Rattus norvegicus Retinoic acid induced 1 (Rai1)

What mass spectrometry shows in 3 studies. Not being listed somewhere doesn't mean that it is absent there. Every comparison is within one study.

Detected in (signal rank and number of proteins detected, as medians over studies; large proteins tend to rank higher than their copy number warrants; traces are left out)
R28 cells — #2600 of 4200 (1 study)
INS-1E cells — #7000 of 10000 (1 study)

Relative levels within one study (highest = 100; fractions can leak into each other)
fractions of INS-1E cells: nucleus 100, membranes 37, whole 15

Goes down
7-day myotubes vs undifferentiated myoblasts, in membrane-enriched fraction of rat L6 myoblast cell line differentiated into myotubes: 1.7x (n=3)

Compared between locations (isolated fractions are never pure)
nucleus vs total lysate, in Rattus norvegicus INS-1E cells: 6.4x higher (n=3)